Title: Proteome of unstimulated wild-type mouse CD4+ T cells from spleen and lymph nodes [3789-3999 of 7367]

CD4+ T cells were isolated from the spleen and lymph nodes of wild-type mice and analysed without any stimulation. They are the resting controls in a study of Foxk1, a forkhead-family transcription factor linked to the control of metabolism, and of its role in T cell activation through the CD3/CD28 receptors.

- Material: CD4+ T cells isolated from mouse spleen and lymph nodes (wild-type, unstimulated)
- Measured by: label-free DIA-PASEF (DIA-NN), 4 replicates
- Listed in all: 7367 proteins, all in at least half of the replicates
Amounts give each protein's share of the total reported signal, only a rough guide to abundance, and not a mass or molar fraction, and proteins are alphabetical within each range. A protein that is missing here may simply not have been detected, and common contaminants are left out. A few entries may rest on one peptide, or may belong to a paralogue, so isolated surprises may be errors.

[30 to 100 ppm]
gene	name
2310022A10Rik	RIKEN cDNA 2310022A10 gene
Abcd1	ATP-binding cassette sub-family D member 1
Abcd3	ATP-binding cassette sub-family D member 3
Abitram	Protein Abitram
Acad8	Isobutyryl-CoA dehydrogenase, mitochondrial
Acot8	Acyl-coenzyme A thioesterase 8
Aga	N(4)-(beta-N-acetylglucosaminyl)-L-asparaginase
Agpat1	1-acyl-sn-glycerol-3-phosphate acyltransferase alpha
Akna	Microtubule organization protein AKNA
Akt1	RAC-alpha serine/threonine-protein kinase
Ampd3	AMP deaminase 3
Anapc5	Anaphase-promoting complex subunit 5
Ankle2	Ankyrin repeat and LEM domain-containing protein 2
Ano6	Anoctamin-6
Arap1	Arf-GAP with Rho-GAP domain, ANK repeat and PH domain-containing protein 1
Ascc3	Activating signal cointegrator 1 complex subunit 3
Atm	Serine-protein kinase ATM
Atp2b1	Plasma membrane calcium-transporting ATPase 1
Bckdha	2-oxoisovalerate dehydrogenase subunit alpha, mitochondrial
Cactin	Splicing factor Cactin
Card19	Caspase recruitment domain-containing protein 19
Carm1	Histone-arginine methyltransferase CARM1
Ccdc174	Coiled-coil domain-containing protein 174
Ccdc6	Coiled-coil domain-containing protein 6
Ccr7	C-C chemokine receptor type 7
Cd200	OX-2 membrane glycoprotein
Cdkn2aipnl	CDKN2AIP N-terminal-like protein
Cep350	Centrosome-associated protein 350
Cisd3	CDGSH iron-sulfur domain-containing protein 3, mitochondrial
Ckm	Creatine kinase M-type
Clcn3	H(+)/Cl(-) exchange transporter 3
Clec2d	C-type lectin domain family 2 member D
Clk3	Dual specificity protein kinase CLK3
Cobll1	Cordon-bleu protein-like 1
Comtd1	Catechol O-methyltransferase domain-containing protein 1
Ctsh	Pro-cathepsin H
Ddb2	DNA damage-binding protein 2
Dennd4c	DENN domain-containing protein 4C
Dhodh	Dihydroorotate dehydrogenase (quinone), mitochondrial
Dhrs7b	Dehydrogenase/reductase SDR family member 7B
Dlgap4	Disks large-associated protein 4
Dnajc24	DnaJ homolog subfamily C member 24
Dph5	Diphthine methyl ester synthase
Ecsit	Evolutionarily conserved signaling intermediate in Toll pathway, mitochondrial
Ehmt2	Histone-lysine N-methyltransferase EHMT2
Entpd5	Ectonucleoside triphosphate diphosphohydrolase 5
Eps15	Epidermal growth factor receptor substrate 15
Ercc1	DNA excision repair protein ERCC-1
Exoc2	Exocyst complex component 2
Faah	Fatty-acid amide hydrolase 1
Fahd2a	Oxaloacetate tautomerase Fahd2a, mitochondrial
Far1	Fatty acyl-CoA reductase 1
Fbxl8	F-box/LRR-repeat protein 8
Fbxo22	F-box only protein 22
Fbxo6	F-box only protein 6
Fbxw11	F-box/WD repeat-containing protein 11
Fcer1g	High affinity immunoglobulin epsilon receptor subunit gamma
Fhip2a	FHF complex subunit HOOK interacting protein 2A
Fkbp8	Peptidyl-prolyl cis-trans isomerase FKBP8
Foxo3	Forkhead box protein O3
Fxn	Frataxin, mitochondrial
Gdpgp1	GDP-D-glucose phosphorylase 1
Gemin5	Gem-associated protein 5
Ggps1	Geranylgeranyl pyrophosphate synthase
Gjb6	Gap junction beta-6 protein
Gng12	Guanine nucleotide-binding protein G(I)/G(S)/G(O) subunit gamma-12
Gtf2h3	General transcription factor IIH subunit 3
Gtpbp2	GTP-binding protein 2
Hccs	Holocytochrome c-type synthase
Hdgfl3	Hepatoma-derived growth factor-related protein 3
Hdhd2	Haloacid dehalogenase-like hydrolase domain-containing protein 2
Hemgn	Hemogen
Hgsnat	Heparan-alpha-glucosaminide N-acetyltransferase
Hif1an	Hypoxia-inducible factor 1-alpha inhibitor
Hmgcs1	Hydroxymethylglutaryl-CoA synthase, cytoplasmic
Il7r	Interleukin-7 receptor subunit alpha
Inpp5k	Inositol polyphosphate 5-phosphatase K
Ints7	Integrator complex subunit 7
Ipo9	Importin-9
Kcmf1	E3 ubiquitin-protein ligase KCMF1
Kmt2a	Histone-lysine N-methyltransferase 2A
Lama4	Laminin subunit alpha-4
Ldb1	LIM domain-binding protein 1
Ldb3	LIM domain-binding protein 3
Leng1	Leukocyte receptor cluster member 1 homolog
Lipa	Lysosomal acid lipase/cholesteryl ester hydrolase
Lsm11	U7 snRNA-associated Sm-like protein LSm11
Macrod1	ADP-ribose glycohydrolase MACROD1
Man2b2	Epididymis-specific alpha-mannosidase
Med16	Mediator of RNA polymerase II transcription subunit 16
Mettl3	N(6)-adenosine-methyltransferase catalytic subunit METTL3
Mettl7a1	Methyltransferase-like 7A1
Mia3	Transport and Golgi organization protein 1 homolog
Mrpl40	Large ribosomal subunit protein mL40
Mrpl44	Large ribosomal subunit protein mL44
Mrpl47	Large ribosomal subunit protein uL29m
Mrtfa	Myocardin-related transcription factor A
Mrtfb	Myocardin-related transcription factor B
Ms4a4b	Chandra protein
Mtf2	Metal-response element-binding transcription factor 2
Mthfsl	5-formyltetrahydrofolate cyclo-ligase
Mtnd5	NADH-ubiquinone oxidoreductase chain 5
Mtss1	Protein MTSS 1
Mvd	Diphosphomevalonate decarboxylase
Nap1l1	Nucleosome assembly protein 1-like 1
Nbn	Nibrin
Ndc1	Nucleoporin NDC1
Nptn	Neuroplastin
Nrde2	Nuclear exosome regulator NRDE2
Oasl1	2'-5'-oligoadenylate synthase-like protein 1
Obscn	Obscurin
Orc2	Origin recognition complex subunit 2
Ormdl2	ORM1-like protein 2
Osbp	Oxysterol-binding protein 1
Otud6b	Deubiquitinase OTUD6B
Pbdc1	Protein PBDC1
Pbx2	Pre-B-cell leukemia transcription factor 2
Pdcl	Phosducin-like protein
Pde3b	cGMP-inhibited 3',5'-cyclic phosphodiesterase 3B
Pecam1	Platelet endothelial cell adhesion molecule
Peg3	Paternally-expressed gene 3 protein
Pex3	Peroxisomal biogenesis factor 3
Pfdn6	Prefoldin subunit 6
Pfkm	ATP-dependent 6-phosphofructokinase, muscle type
Pgghg	Protein-glucosylgalactosylhydroxylysine glucosidase
Phf12	PHD finger protein 12
Pik3c3	Phosphatidylinositol 3-kinase catalytic subunit type 3
Pin1	Peptidyl-prolyl cis-trans isomerase NIMA-interacting 1
Pisd	Phosphatidylserine decarboxylase proenzyme, mitochondrial
Plcg2	1-phosphatidylinositol 4,5-bisphosphate phosphodiesterase gamma-2
Pold2	DNA polymerase delta subunit 2
Polr3a	DNA-directed RNA polymerase subunit
Ppil3	Peptidyl-prolyl cis-trans isomerase-like 3
Ppox	Protoporphyrinogen oxidase
Ppp2r5e	Serine/threonine-protein phosphatase 2A 56 kDa regulatory subunit epsilon isoform
Prkdc	DNA-dependent protein kinase catalytic subunit
Prmt3	Protein arginine N-methyltransferase 3
Prorsd1	Prolyl-tRNA synthetase associated domain-containing protein 1
Prpsap1	Phosphoribosyl pyrophosphate synthase-associated protein 1
Ptpra	Protein-tyrosine-phosphatase
Pum2	Pumilio homolog 2
Rabep1	Rab GTPase-binding effector protein 1
Rai1	Retinoic acid-induced protein 1
Rap2b	Ras-related protein Rap-2b
Rasal1	RasGAP-activating-like protein 1
Rassf1	Ras association domain-containing protein 1
Rb1cc1	RB1-inducible coiled-coil protein 1
Rbl1	Retinoblastoma-like protein 1
Rbl2	Retinoblastoma-like protein 2
Rfx5	DNA-binding protein Rfx5
Rin3	Ras and Rab interactor 3
Riok2	Serine/threonine-protein kinase RIO2
Riox1	Ribosomal oxygenase 1
Rmdn3	Regulator of microtubule dynamics protein 3
Rnaseh2a	Ribonuclease H2 subunit A
Rnf14	E3 ubiquitin-protein ligase RNF14
Rpap3	RNA polymerase II-associated protein 3
Rtp4	Receptor-transporting protein 4
Samd1	Sterile alpha motif domain-containing protein 1
Scin	Scinderin
Sipa1l1	Signal-induced proliferation-associated 1-like protein 1
Slc12a2	Solute carrier family 12 member 2
Slc14a1	Urea transporter 1
Slc25a46	Mitochondrial outer membrane protein SLC25A46
Slc2a1	Solute carrier family 2, facilitated glucose transporter member 1
Smim8	Small integral membrane protein 8
Sntb1	Beta-1-syntrophin
Sox15	Transcription factor SOX-15
Sp140	Sp140 nuclear body protein
Spty2d1	Protein SPT2 homolog
Stambpl1	AMSH-like protease
Stard3nl	STARD3 N-terminal-like protein
Stat2	Signal transducer and activator of transcription
Surf1	Surfeit locus protein 1
Surf2	Surfeit locus protein 2
Swap70	Switch-associated protein 70
Taf7	Transcription initiation factor TFIID subunit 7
Tax1bp1	Tax1-binding protein 1 homolog
Tbc1d22b	TBC1 domain family, member 22B
Timm23	Mitochondrial import inner membrane translocase subunit Tim23
Timm9	Mitochondrial import inner membrane translocase subunit Tim9
Tmem106b	Transmembrane protein 106B
Tmem11	Transmembrane protein 11, mitochondrial
Tmem14c	Transmembrane protein 14C
Tmem214	Transmembrane protein 214
Tmem245	Transmembrane protein 245
Tmem258	Dolichyl-diphosphooligosaccharide--protein glycosyltransferase subunit TMEM258
Tnc	Tenascin
Tnks1bp1	182 kDa tankyrase-1-binding protein
Tomm40l	Mitochondrial import receptor subunit TOM40B
Tprg1l	Tumor protein p63-regulated gene 1-like protein
Trip4	Activating signal cointegrator 1
Trmu	Mitochondrial tRNA-specific 2-thiouridylase 1
Ttc4	Tetratricopeptide repeat protein 4
Tut4	Terminal uridylyltransferase 4
Ubash3b	Ubiquitin-associated and SH3 domain-containing protein B
Ube2g2	Ubiquitin-conjugating enzyme E2 G2
Uhrf1	E3 ubiquitin-protein ligase UHRF1
Upf2	Regulator of nonsense transcripts 2
Use1	Vesicle transport protein USE1
Usp16	Ubiquitin carboxyl-terminal hydrolase 16
Usp4	Ubiquitin carboxyl-terminal hydrolase 4
Usp47	Ubiquitin carboxyl-terminal hydrolase 47
Vamp3	Vesicle-associated membrane protein 3
Wars2	Tryptophan--tRNA ligase, mitochondrial
Washc2	WASH complex subunit 2
Wdr81	WD repeat-containing protein 81
Zbtb8os	Protein archease
Znf48	Zinc finger protein 48
Znf787	Zinc finger protein 787
Zyg11b	Protein zyg-11 homolog B